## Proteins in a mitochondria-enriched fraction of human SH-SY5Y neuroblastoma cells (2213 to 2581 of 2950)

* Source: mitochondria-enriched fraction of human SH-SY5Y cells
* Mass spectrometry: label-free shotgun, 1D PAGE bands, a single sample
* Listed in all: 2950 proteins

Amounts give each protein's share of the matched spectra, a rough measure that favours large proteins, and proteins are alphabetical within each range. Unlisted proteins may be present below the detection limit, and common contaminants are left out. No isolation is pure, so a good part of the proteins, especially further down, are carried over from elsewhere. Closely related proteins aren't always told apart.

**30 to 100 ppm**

| gene | protein | usual location |
| --- | --- | --- |
| ABHD12 | Lysophosphatidylserine lipase ABHD12 | endoplasmic reticulum |
| ABHD16A | Phosphatidylserine lipase ABHD16A | membrane |
| ABI2 | Abl interactor 2 | cytoplasm and nucleus |
| ACBD3 | Golgi resident protein GCP60 | Golgi and mitochondrion |
| ACOT8 | Acyl-coenzyme A thioesterase 8 | peroxisome |
| ADCK1 | AarF domain-containing protein kinase 1 | mitochondrion |
| ADCK5 | Uncharacterized aarF domain-containing protein kinase 5 | membrane |
| AGRN | Agrin | secreted and extracellular space |
| AHSA1 | Activator of 90 kDa heat shock protein ATPase homolog 1 | cytoplasm and cytosol |
| ALDH16A1 | Aldehyde dehydrogenase family 16 member A1 |  |
| AMACR | Alpha-methylacyl-CoA racemase | peroxisome and mitochondrion |
| ANKIB1 | Ankyrin repeat and IBR domain-containing protein 1 |  |
| ANP32B | Acidic leucine-rich nuclear phosphoprotein 32 family member B | nucleus and cytoplasm |
| ANXA11 | Annexin A11 | cytoplasm and melanosome |
| ANXA4 | Annexin A4 | zymogen granule membrane |
| APPL2 | DCC-interacting protein 13-beta | early endosome membrane and nucleus |
| ARAP1 | Arf-GAP with Rho-GAP domain, ANK repeat and PH domain-containing protein 1 | cytoplasm and Golgi |
| ARAP3 | Arf-GAP with Rho-GAP domain, ANK repeat and PH domain-containing protein 3 | cytoplasm and cytoskeleton |
| ARCN1 | Coatomer subunit delta | cytoplasm and Golgi |
| ARFGEF1 | Brefeldin A-inhibited guanine nucleotide-exchange protein 1 | cytoplasm and perinuclear region |
| ARHGAP17 | Rho GTPase-activating protein 17 | membrane and cytoplasm |
| ARHGEF1 | Rho guanine nucleotide exchange factor 1 | cytoplasm and membrane |
| ARPC5 | Actin-related protein 2/3 complex subunit 5 | cytoplasm and cytoskeleton |
| ASCC2 | Activating signal cointegrator 1 complex subunit 2 | nucleus |
| ATP2B3 | Plasma membrane calcium-transporting ATPase 3 | cell membrane and presynaptic cell membrane |
| ATP6V1F | V-type proton ATPase subunit F | cytoplasmic vesicle and secretory vesicle |
| ATP6V1G1 | V-type proton ATPase subunit G 1 | apical cell membrane |
| B4GALT4 | Beta-1,4-galactosyltransferase 4 | Golgi and secreted |
| BABAM1 | BRISC and BRCA1-A complex member 1 | cytoplasm and nucleus |
| BCL2 | Apoptosis regulator Bcl-2 | mitochondrion and nucleus |
| BLOC1S2 | Biogenesis of lysosome-related organelles complex 1 subunit 2 | cytoplasm and cytoskeleton |
| BORCS5 | BLOC-1-related complex subunit 5 | lysosome |
| BTF3L4 | Transcription factor BTF3 homolog 4 |  |
| BZW2 | eIF5-mimic protein 1 | cytoplasm |
| C11orf96 | Uncharacterized protein C11orf96 | cytoplasm |
| C12orf57 | Protein C10 | cytoplasm |
| C1orf21 | Uncharacterized protein C1orf21 |  |
| C2orf72 | Uncharacterized protein C2orf72 |  |
| CAMK2D | Calcium/calmodulin-dependent protein kinase type II subunit delta | cell membrane and sarcolemma |
| CAMLG | Guided entry of tail-anchored proteins factor CAMLG | endoplasmic reticulum |
| CARHSP1 | Calcium-regulated heat-stable protein 1 | cytoplasm and p-body |
| CAST | Calpastatin |  |
| CCDC124 | Coiled-coil domain-containing protein 124 | cytoplasm and cytoskeleton |
| CCDC127 | Coiled-coil domain-containing protein 127 |  |
| CDC42BPB | Serine/threonine-protein kinase MRCK beta | cytoplasm and cell membrane |
| CDIPT | CDP-diacylglycerol--inositol 3-phosphatidyltransferase | endoplasmic reticulum and cell membrane |
| CENPF | Centromere protein F | cytoplasm and perinuclear region |
| CHDH | Choline dehydrogenase, mitochondrial | mitochondrion |
| CHMP2A | Charged multivesicular body protein 2a | late endosome membrane and nucleus |
| CHRM3 | Muscarinic acetylcholine receptor M3 | cell membrane and postsynaptic cell membrane |
| CHRNA3 | Neuronal acetylcholine receptor subunit alpha-3 | synaptic cell membrane and cell membrane |
| CHST14 | Carbohydrate sulfotransferase 14 | Golgi |
| CHSY1 | Chondroitin sulfate synthase 1 | Golgi and secreted |
| CIAPIN1 | Anamorsin | cytoplasm and nucleus |
| CLMN | Calmin | membrane |
| CLN5 | Bis(monoacylglycero)phosphate synthase CLN5 | lysosome and membrane |
| CLPB | Mitochondrial disaggregase | mitochondrion |
| CMPK2 | UMP-CMP kinase 2, mitochondrial | mitochondrion |
| CNOT7 | CCR4-NOT transcription complex subunit 7 | nucleus and cytoplasm |
| CNOT9 | CCR4-NOT transcription complex subunit 9 | nucleus and cytoplasm |
| CNRIP1 | CB1 cannabinoid receptor-interacting protein 1 |  |
| COA3 | Cytochrome c oxidase assembly factor 3 homolog, mitochondrial | mitochondrion |
| COA6 | Cytochrome c oxidase assembly factor 6 homolog | mitochondrion |
| COA7 | Cytochrome c oxidase assembly factor 7 | mitochondrion |
| COPS8 | COP9 signalosome complex subunit 8 | cytoplasm and nucleus |
| CORO1A | Coronin-1A | cytoplasm and cytoskeleton |
| COX7C | Cytochrome c oxidase subunit 7C, mitochondrial | mitochondrion |
| CPA4 | Carboxypeptidase A4 | secreted |
| CPLX2 | Complexin-2 | cytoplasm and cytosol |
| CPNE1 | Copine-1 | nucleus and cytoplasm |
| CRABP1 | Cellular retinoic acid-binding protein 1 | cytoplasm |
| CROT | Peroxisomal carnitine O-octanoyltransferase | peroxisome |
| CSNK1A1 | Casein kinase I isoform alpha | cytoplasm and cytoskeleton |
| CSNK2B | Casein kinase II subunit beta | nucleus |
| CUL5 | Cullin-5 | nucleus |
| CYB561 | Transmembrane ascorbate-dependent reductase CYB561 | cytoplasmic vesicle and secretory vesicle |
| CYB5A | Cytochrome b5 | endoplasmic reticulum and microsome membrane |
| DAZAP1 | DAZ-associated protein 1 | cytoplasm and nucleus |
| DCTN4 | Dynactin subunit 4 | cytoplasm and cytoskeleton |
| DCTPP1 | dCTP pyrophosphatase 1 | mitochondrion and nucleus |
| DDX19A/DDX19B | ATP-dependent RNA helicase DDX19A | cytoplasm and nucleus |
| DENR | Density-regulated protein | cytoplasm |
| DHCR7 | 7-dehydrocholesterol reductase | endoplasmic reticulum |
| DHX30 | ATP-dependent RNA helicase DHX30 | cytoplasm and mitochondrion |
| DMAC1 | Distal membrane-arm assembly complex protein 1 | mitochondrion |
| DMAC2 | Distal membrane-arm assembly complex protein 2 | mitochondrion |
| DMXL2 | DmX-like protein 2 | cytoplasmic vesicle and secretory vesicle |
| DNAJC3 | DnaJ homolog subfamily C member 3 | endoplasmic reticulum |
| DTX3 | Probable E3 ubiquitin-protein ligase DTX3 | cytoplasm |
| DYNLT1 | Dynein light chain Tctex-type 1 | Golgi and cytoplasm |
| ECPAS | Proteasome adapter and scaffold protein ECM29 | endoplasmic reticulum and endosome |
| EFL1 | Elongation factor-like GTPase 1 |  |
| EFR3B | Protein EFR3 homolog B | cell membrane and cytoplasm |
| EHD4 | EH domain-containing protein 4 | early endosome membrane and recycling endosome membrane |
| EIF1AX | Eukaryotic translation initiation factor 1A, X-chromosomal | cytoplasm |
| EIF2B1 | Translation initiation factor eIF2B subunit alpha | cytoplasm and cytosol |
| EIF2B4 | Translation initiation factor eIF2B subunit delta | cytoplasm and cytosol |
| EIF5 | Eukaryotic translation initiation factor 5 | cytoplasm |
| EIF5B | Eukaryotic translation initiation factor 5B | cytoplasm |
| ELAVL2 | ELAV-like protein 2 |  |
| ELAVL3 | ELAV-like protein 3 |  |
| EMC10 | ER membrane protein complex subunit 10 | endoplasmic reticulum and secreted |
| EMC4 | ER membrane protein complex subunit 4 | endoplasmic reticulum |
| EMILIN1 | EMILIN-1 | secreted and extracellular space |
| FAF1 | FAS-associated factor 1 | nucleus |
| FAM177A1 | Protein FAM177A1 |  |
| FAM8A1 | Protein FAM8A1 | membrane |
| FAM91A1 | Protein FAM91A1 | Golgi and cytoplasmic vesicle |
| FAT1 | Protocadherin Fat 1 | cell membrane and nucleus |
| FBL | rRNA 2'-O-methyltransferase fibrillarin | nucleus and nucleolus |
| FKRP | Ribitol 5-phosphate transferase FKRP | Golgi and secreted |
| FUNDC2 | FUN14 domain-containing protein 2 | mitochondrion and nucleus |
| G3BP2 | Ras GTPase-activating protein-binding protein 2 | cytoplasm and stress granule |
| GALM | Galactose mutarotase | cytoplasm |
| GALNT7 | N-acetylgalactosaminyltransferase 7 | Golgi |
| GET4 | Golgi to ER traffic protein 4 homolog | cytoplasm and cytosol |
| GMPPB | Mannose-1-phosphate guanylyltransferase catalytic subunit beta | cytoplasm |
| GMPS | GMP synthase [glutamine-hydrolyzing] | cytoplasm and cytosol |
| GNG12 | Guanine nucleotide-binding protein G(I)/G(S)/G(O) subunit gamma-12 | cell membrane |
| GOLM2 | Protein GOLM2 | membrane |
| GRB2 | Growth factor receptor-bound protein 2 | nucleus and cytoplasm |
| HBS1L | HBS1-like protein | cytoplasm |
| HEATR5B | HEAT repeat-containing protein 5B | cytoplasm and perinuclear region |
| HIGD2A | HIG1 domain family member 2A, mitochondrial | mitochondrion |
| HMGB1 | High mobility group protein B1 | nucleus and chromosome |
| HMGB2 | High mobility group protein B2 | nucleus and chromosome |
| HNRNPA0 | Heterogeneous nuclear ribonucleoprotein A0 | nucleus |
| HNRNPDL | Heterogeneous nuclear ribonucleoprotein D-like | nucleus and cytoplasm |
| HNRNPH3 | Heterogeneous nuclear ribonucleoprotein H3 | nucleus |
| HSPA14 | Heat shock 70 kDa protein 14 | cytoplasm and cytosol |
| HSPBP1 | Hsp70-binding protein 1 |  |
| IFT25 | Intraflagellar transport protein 25 homolog | cell projection and cilium |
| IMMP2L | Mitochondrial inner membrane protease subunit 2 | mitochondrion |
| IQGAP2 | Ras GTPase-activating-like protein IQGAP2 |  |
| ISCU | Iron-sulfur cluster assembly enzyme ISCU | mitochondrion and cytoplasm |
| ITM2C | Integral membrane protein 2C | lysosome and cell membrane |
| JAM2 | Junctional adhesion molecule B | cell membrane and cell junction |
| KLC4 | Kinesin light chain 4 | cytoplasm and cytoskeleton |
| KNTC1 | Kinetochore-associated protein 1 | cytoplasm and nucleus |
| LAMTOR2 | Ragulator complex protein LAMTOR2 | late endosome membrane and lysosome |
| LARP1 | La-related protein 1 | cytoplasm and cytoplasmic granule |
| LGALS8 | Galectin-8 | cytoplasmic vesicle and cytoplasm |
| LGALSL | Galectin-related protein |  |
| LMF2 | Lipase maturation factor 2 | endoplasmic reticulum |
| LMNA | Prelamin-A/C | nucleus and nucleoplasm |
| LMNB1 | Lamin-B1 | nucleus |
| LMTK2 | Serine/threonine-protein kinase LMTK2 | membrane |
| LRCH2 | Leucine-rich repeat and calponin homology domain-containing protein 2 |  |
| LRCH4 | Leucine-rich repeat and calponin homology domain-containing protein 4 | cell membrane |
| LRPAP1 | Alpha-2-macroglobulin receptor-associated protein | rough endoplasmic reticulum lumen and endoplasmic reticulum |
| LSM14B | Protein LSM14 homolog B | cytoplasm and cytoplasmic ribonucleoprotein granule |
| MAGT1 | Dolichyl-diphosphooligosaccharide--protein glycosyltransferase subunit MAGT1 | cell membrane and endoplasmic reticulum |
| MAN1A2 | Mannosyl-oligosaccharide 1,2-alpha-mannosidase IB | Golgi |
| MANEAL | Glycoprotein endo-alpha-1,2-mannosidase-like protein | Golgi |
| MAP7D1 | MAP7 domain-containing protein 1 | cytoplasm and cytoskeleton |
| MAPRE3 | Microtubule-associated protein RP/EB family member 3 | cytoplasm and cytoskeleton |
| MAT2B | Methionine adenosyltransferase 2 subunit beta |  |
| MCUB | Calcium uniporter regulatory subunit MCUb, mitochondrial | mitochondrion |
| ME1 | NADP-dependent malic enzyme | cytoplasm |
| METAP2 | Methionine aminopeptidase 2 | cytoplasm |
| MIEF1 | Mitochondrial dynamics protein MIEF1 | mitochondrion |
| MMGT1 | ER membrane protein complex subunit 5 | endoplasmic reticulum and Golgi |
| MOB4 | MOB-like protein phocein | cytoplasm and perinuclear region |
| MPV17L2 | Mpv17-like protein 2 | membrane and mitochondrion |
| MRI1 | Methylthioribose-1-phosphate isomerase | nucleus and cytoplasm |
| MRM2 | rRNA methyltransferase 2, mitochondrial | mitochondrion |
| MRPL30 | Large ribosomal subunit protein uL30m | mitochondrion |
| MRPS12 | Small ribosomal subunit protein uS12m | mitochondrion |
| MRPS14 | Small ribosomal subunit protein uS14m | mitochondrion |
| MRPS21 | Small ribosomal subunit protein bS21m | mitochondrion |
| MRS2 | Magnesium transporter MRS2 homolog, mitochondrial | mitochondrion |
| MSH2 | DNA mismatch repair protein Msh2 | nucleus and chromosome |
| MT-CO1 | Cytochrome c oxidase subunit 1 | mitochondrion |
| MT-ND2 | NADH-ubiquinone oxidoreductase chain 2 | mitochondrion |
| MT-ND4 | NADH-ubiquinone oxidoreductase chain 4 | mitochondrion |
| MTARC2 | Mitochondrial amidoxime reducing component 2 | mitochondrion and peroxisome |
| MTNAP1 | Mitochondrial nucleoid-associated protein 1 | mitochondrion |
| MTPN | Myotrophin | cytoplasm and nucleus |
| MVB12B | Multivesicular body subunit 12B | endosome and late endosome membrane |
| MYH13 | Myosin-13 | cytoplasm and myofibril |
| NAA50 | N-alpha-acetyltransferase 50 | cytoplasm and nucleus |
| NAE1 | NEDD8-activating enzyme E1 regulatory subunit | cell membrane |
| NAGA | Alpha-N-acetylgalactosaminidase | lysosome |
| NASP | Nuclear autoantigenic sperm protein | cytoplasm and nucleus |
| NAT14 | Probable N-acetyltransferase 14 | membrane |
| NAV2 | Neuron navigator 2 | nucleus |
| NCAPH | Condensin complex subunit 2 | nucleus and cytoplasm |
| NDE1 | Nuclear distribution protein nudE homolog 1 | cytoplasm and cytoskeleton |
| NDST1 | Bifunctional heparan sulfate N-deacetylase/N-sulfotransferase 1 | Golgi |
| NDUFA4 | Cytochrome c oxidase subunit NDUFA4 | mitochondrion |
| NECTIN3 | Nectin-3 | cell membrane and postsynaptic cell membrane |
| NEDD8 | Ubiquitin-like protein NEDD8 | nucleus |
| NHLRC2 | NHL repeat-containing protein 2 | cytoplasm and cytosol |
| NIBAN2 | Protein Niban 2 | cytoplasm and cytosol |
| NSUN3 | tRNA (cytosine(34)-C(5))-methyltransferase, mitochondrial | mitochondrion |
| NT5M | 5'(3')-deoxyribonucleotidase, mitochondrial | mitochondrion |
| NUBP1 | Cytosolic Fe-S cluster assembly factor NUBP1 | cytoplasm and nucleus |
| NUDCD2 | NudC domain-containing protein 2 | chromosome and centromere |
| NUDT21 | Cleavage and polyadenylation specificity factor subunit 5 | nucleus and cytoplasm |
| NUDT9 | ADP-ribose pyrophosphatase, mitochondrial | mitochondrion |
| NUP205 | Nuclear pore complex protein Nup205 | nucleus and nuclear pore complex |
| NXN | Nucleoredoxin | cytoplasm and cytosol |
| ODR4 | Protein odr-4 homolog | membrane |
| OGFOD3 | 2-oxoglutarate and iron-dependent oxygenase domain-containing protein 3 | membrane |
| OGFR | Opioid growth factor receptor | cytoplasm and nucleus |
| PACSIN3 | Protein kinase C and casein kinase substrate in neurons protein 3 | cytoplasm and cell membrane |
| PAK4 | Serine/threonine-protein kinase PAK 4 | cytoplasm |
| PBK | Lymphokine-activated killer T-cell-originated protein kinase |  |
| PCNX3 | Pecanex-like protein 3 | membrane |
| PDCL3 | Phosducin-like protein 3 | cytoplasm and perinuclear region |
| PDLIM7 | PDZ and LIM domain protein 7 | cytoplasm and cytoskeleton |
| PDP2 | [Pyruvate dehydrogenase [acetyl-transferring]]-phosphatase 2, mitochondrial | mitochondrion |
| PDXK | Pyridoxal kinase | cytoplasm and cytosol |
| PDXP | Chronophin | cytoplasm and cytosol |
| PHACTR4 | Phosphatase and actin regulator 4 | cytoplasm and cell projection |
| PHYHIPL | Phytanoyl-CoA hydroxylase-interacting protein-like |  |
| PIGT | GPI-anchor transamidase component PIGT | endoplasmic reticulum |
| PIP4K2C | Phosphatidylinositol 5-phosphate 4-kinase type-2 gamma | endoplasmic reticulum and cytoplasm |
| PIR | Pirin | nucleus and cytoplasm |
| PLD6 | Mitochondrial cardiolipin hydrolase | mitochondrion and Golgi |
| PLEKHO1 | Pleckstrin homology domain-containing family O member 1 | cell membrane and nucleus |
| PLK1 | Serine/threonine-protein kinase PLK1 | nucleus and chromosome |
| PLPPR4 | Phospholipid phosphatase-related protein type 4 | postsynaptic density membrane |
| PLXNB1 | Plexin-B1 | cell membrane and secreted |
| POF1B | Protein POF1B | cell junction and tight junction |
| POGLUT1 | Protein O-glucosyltransferase 1 | endoplasmic reticulum |
| POGLUT3 | Protein O-glucosyltransferase 3 | endoplasmic reticulum |
| POLR2C | DNA-directed RNA polymerase II subunit RPB3 | nucleus |
| PPIP5K2 | Inositol hexakisphosphate and diphosphoinositol-pentakisphosphate kinase 2 | cytoplasm and cytosol |
| PPM1F | Protein phosphatase 1F |  |
| PPP1CC | Serine/threonine-protein phosphatase PP1-gamma catalytic subunit | cytoplasm and nucleus |
| PPP1R12A | Protein phosphatase 1 regulatory subunit 12A | cytoplasm and cytoskeleton |
| PPP1R7 | Protein phosphatase 1 regulatory subunit 7 | nucleus |
| PPP6C | Serine/threonine-protein phosphatase 6 catalytic subunit | mitochondrion and cytoplasm |
| PRELID3B | PRELI domain containing protein 3B |  |
| PRKCI | Protein kinase C iota type | cytoplasm and membrane |
| PRKD2 | Serine/threonine-protein kinase D2 | cytoplasm and cell membrane |
| PRPF8 | Pre-mRNA-processing-splicing factor 8 | nucleus |
| PRPS2/PRPS1 | Ribose-phosphate pyrophosphokinase 2 |  |
| PRRC2A | Protein PRRC2A | cytoplasm and nucleus |
| PSMA1 | Proteasome subunit alpha type-1 | cytoplasm and nucleus |
| PSMA3 | Proteasome subunit alpha type-3 | cytoplasm and nucleus |
| PSMD10 | 26S proteasome non-ATPase regulatory subunit 10 | cytoplasm and nucleus |
| PTPN11 | Tyrosine-protein phosphatase non-receptor type 11 | cytoplasm and nucleus |
| PTPRS | Receptor-type tyrosine-protein phosphatase S | cell membrane and cell projection |
| PYM1 | Partner of Y14 and mago | cytoplasm and nucleus |
| QPRT | Nicotinate-nucleotide pyrophosphorylase [carboxylating] |  |
| RAB29 | Ras-related protein Rab-7L1 | cell membrane and cytoplasm |
| RAB3A | Ras-related protein Rab-3A | cytoplasm and cytosol |
| RAB3C | Ras-related protein Rab-3C | cell membrane |
| RABAC1 | Prenylated Rab acceptor protein 1 | cell membrane and cytoplasm |
| RABL2A/RABL2B | Rab-like protein 2A |  |
| RABL6 | Rab-like protein 6 | cytoplasm and nucleus |
| RALY | RNA-binding protein Raly | nucleus |
| RAP2B | Ras-related protein Rap-2b | recycling endosome membrane |
| RBFA | Putative ribosome-binding factor A, mitochondrial | mitochondrion |
| RBM8A | RNA-binding protein 8A | nucleus and cytoplasm |
| RCN1 | Reticulocalbin-1 | endoplasmic reticulum |
| REC8 | Meiotic recombination protein REC8 homolog | nucleus and chromosome |
| REEP4 | Receptor expression-enhancing protein 4 | endoplasmic reticulum |
| REXO2 | Oligoribonuclease, mitochondrial | mitochondrion and cytoplasm |
| RHOB | Rho-related GTP-binding protein RhoB | late endosome membrane and cell membrane |
| RHOQ | Rho-related GTP-binding protein RhoQ | cytoplasm and cell membrane |
| RIC8A | Chaperone Ric-8A | cytoplasm and cell cortex |
| RIDA | 2-iminobutanoate/2-iminopropanoate deaminase | cytoplasm and nucleus |
| RNASEH2C | Ribonuclease H2 subunit C | nucleus |
| RO60 | RNA-binding protein RO60 | cytoplasm |
| ROR1 | Inactive tyrosine-protein kinase transmembrane receptor ROR1 | membrane and cell projection |
| RPAP1 | RNA polymerase II-associated protein 1 | nucleus |
| RPL28 | Large ribosomal subunit protein eL28 | cytoplasm |
| RPS12 | Small ribosomal subunit protein eS12 | cytoplasm and nucleus |
| RPS21 | Small ribosomal subunit protein eS21 | cytoplasm and cytosol |
| RUFY3 | Protein RUFY3 | cytoplasm and endomembrane system |
| RUSF1 | RUS family member 1 | membrane |
| SAR1A | Small COPII coat GTPase SAR1A | endoplasmic reticulum and Golgi |
| SCAMP2 | Secretory carrier-associated membrane protein 2 | Golgi and recycling endosome membrane |
| SCG3 | Secretogranin-3 | cytoplasmic vesicle and secretory vesicle |
| SDF2 | Stromal cell-derived factor 2 | secreted |
| SEC11A | Signal peptidase complex catalytic subunit SEC11A | endoplasmic reticulum |
| SEC13 | Protein SEC13 homolog | cytoplasmic vesicle and copii-coated vesicle membrane |
| SELENOF | Selenoprotein F | endoplasmic reticulum |
| SEPTIN10 | Septin-10 | cytoplasm and cytoskeleton |
| SETD3 | Actin-histidine N-methyltransferase | cytoplasm and nucleus |
| SEZ6L2 | Seizure 6-like protein 2 | cell membrane and endoplasmic reticulum |
| SF3B3 | Splicing factor 3B subunit 3 | nucleus |
| SH3BGRL | Adapter SH3BGRL | cytoplasm and cytosol |
| SH3PXD2B | SH3 and PX domain-containing protein 2B | cytoplasm and cell projection |
| SHC1 | SHC-transforming protein 1 | cytoplasm and cell junction |
| SLC25A36 | Solute carrier family 25 member 36 | mitochondrion |
| SLC30A1 | Proton-coupled zinc antiporter SLC30A1 | cell membrane and basolateral cell membrane |
| SLC30A7 | Zinc transporter 7 | Golgi and cytoplasmic vesicle |
| SLC38A2 | Sodium-coupled neutral amino acid symporter 2 | cell membrane |
| SLC39A10 | Zinc transporter ZIP10 | cell membrane and apical cell membrane |
| SLC8A3 | Sodium/calcium exchanger 3 | cell membrane and perikaryon |
| SMC3 | Structural maintenance of chromosomes protein 3 | nucleus and chromosome |
| SMPD1 | Sphingomyelin phosphodiesterase | lysosome and lipid droplet |
| SMS | Spermine synthase |  |
| SNX27 | Sorting nexin-27 | early endosome membrane and cytoplasm |
| SORT1 | Sortilin | Golgi and endosome membrane |
| SPC24 | Kinetochore protein Spc24 | nucleus and chromosome |
| SPECC1L | Cytospin-A | cytoplasm and cytoskeleton |
| SPRY2 | Protein sprouty homolog 2 | cytoplasm and cytoskeleton |
| SPRY4 | Protein sprouty homolog 4 | cytoplasm and cell projection |
| SPTLC1 | Serine palmitoyltransferase 1 | endoplasmic reticulum |
| STARD3 | StAR-related lipid transfer protein 3 | late endosome membrane |
| STAT1 | Signal transducer and activator of transcription 1-alpha/beta | cytoplasm and nucleus |
| STIM1 | Stromal interaction molecule 1 | cell membrane and endoplasmic reticulum |
| STK24 | Serine/threonine-protein kinase 24 | cytoplasm and nucleus |
| STX1B | Syntaxin-1B | membrane and nucleus |
| SUCO | SUN domain-containing ossification factor | rough endoplasmic reticulum membrane |
| SYNGR2 | Synaptogyrin-2 | cytoplasmic vesicle membrane and cytoplasmic vesicle |
| SYT1 | Synaptotagmin-1 | cytoplasmic vesicle and secretory vesicle membrane |
| TAOK2 | Serine/threonine-protein kinase TAO2 | cytoplasmic vesicle membrane and cytoplasm |
| TATDN1 | Deoxyribonuclease TATDN1 | nucleus |
| TBC1D15 | TBC1 domain family member 15 | cytoplasm |
| TEX264 | Testis-expressed protein 264 | endoplasmic reticulum and cytoplasmic vesicle |
| THG1L | Probable tRNA(His) guanylyltransferase | cytoplasm and mitochondrion |
| THOP1 | Thimet oligopeptidase | cytoplasm |
| TIMM13 | Mitochondrial import inner membrane translocase subunit Tim13 | mitochondrion |
| TIMM9 | Mitochondrial import inner membrane translocase subunit Tim9 | mitochondrion |
| TIPRL | TIP41-like protein | cytoplasm |
| TMEM115 | Transmembrane protein 115 | Golgi |
| TMEM119 | Transmembrane protein 119 | cell membrane and cytoplasm |
| TMEM222 | Transmembrane protein 222 | membrane and cell projection |
| TMOD3 | Tropomodulin-3 | cytoplasm and cytoskeleton |
| TMPO | Lamina-associated polypeptide 2, isoforms beta/gamma | nucleus and cytoplasm |
| TMTC3 | Protein O-mannosyl-transferase TMTC3 | membrane and endoplasmic reticulum |
| TNFRSF10B | Tumor necrosis factor receptor superfamily member 10B | membrane |
| TP53BP2 | Apoptosis-stimulating of p53 protein 2 | cytoplasm and perinuclear region |
| TP53I11 | Tumor protein p53-inducible protein 11 | membrane |
| TRIP12 | E3 ubiquitin-protein ligase TRIP12 | nucleus and nucleoplasm |
| TSPAN15 | Tetraspanin-15 | cell membrane and late endosome membrane |
| TTC28 | Tetratricopeptide repeat protein 28 | cytoplasm and cytoskeleton |
| TTC8 | Tetratricopeptide repeat protein 8 | cytoplasm and cytoskeleton |
| TUBB4A | Tubulin beta-4A chain | cytoplasm and cytoskeleton |
| TXN | Thioredoxin | nucleus and cytoplasm |
| TXNDC17 | Thioredoxin domain-containing protein 17 | cytoplasm |
| U2AF2 | Splicing factor U2AF 65 kDa subunit | nucleus |
| UBE2L3 | Ubiquitin-conjugating enzyme E2 L3 | nucleus and cytoplasm |
| UBQLN1 | Ubiquilin-1 | cytoplasm and nucleus |
| UBQLN4 | Ubiquilin-4 | nucleus and cytoplasm |
| UBXN1 | UBX domain-containing protein 1 | cytoplasm |
| UFSP2 | Ufm1-specific protease 2 | endoplasmic reticulum and cytoplasm |
| UGP2 | UTP--glucose-1-phosphate uridylyltransferase | cytoplasm |
| UNC119B | Protein unc-119 homolog B | cell projection and cilium |
| UQCRQ | Cytochrome b-c1 complex subunit 8 | mitochondrion |
| VAMP3 | Vesicle-associated membrane protein 3 | early endosome membrane and recycling endosome membrane |
| VANGL1 | Vang-like protein 1 | cell membrane |
| VAPA | Vesicle-associated membrane protein-associated protein A | endoplasmic reticulum and cell membrane |
| VCPIP1 | Deubiquitinating protein VCPIP1 | nucleus and cytoplasm |
| VKORC1L1 | Vitamin K epoxide reductase complex subunit 1-like protein 1 | endoplasmic reticulum |
| VPS11 | Vacuolar protein sorting-associated protein 11 homolog | endosome and late endosome membrane |
| VPS18 | Vacuolar protein sorting-associated protein 18 homolog | late endosome membrane and lysosome |
| VPS28 | Vacuolar protein sorting-associated protein 28 homolog | cell membrane and late endosome membrane |
| VPS39 | Vam6/Vps39-like protein | cytoplasm and lysosome |
| VPS51 | Vacuolar protein sorting-associated protein 51 homolog | Golgi and recycling endosome |
| VTI1B | Vesicle transport through interaction with t-SNAREs homolog 1B | early endosome membrane and late endosome membrane |
| WASF1 | Actin-binding protein WASF1 | cytoplasm and cytoskeleton |
| WASHC4 | WASH complex subunit 4 | early endosome |
| WDR11 | WD repeat-containing protein 11 | cytoplasm and cytoskeleton |
| WDR6 | tRNA (34-2'-O)-methyltransferase regulator WDR6 | cytoplasm |
| WDR77 | Methylosome protein WDR77 | nucleus and cytoplasm |
| XPO5 | Exportin-5 | nucleus and cytoplasm |
| YBEY | Endoribonuclease YbeY | nucleus |
| YIF1B | Protein YIF1B | endoplasmic reticulum and Golgi |
| YIPF5 | Protein YIPF5 | endoplasmic reticulum and Golgi |
| YTHDF3 | YTH domain-containing family protein 3 | cytoplasm and cytosol |
| ZPR1 | Zinc finger protein ZPR1 | nucleus and nucleolus |
| ZZEF1 | Zinc finger ZZ-type and EF-hand domain-containing protein 1 |  |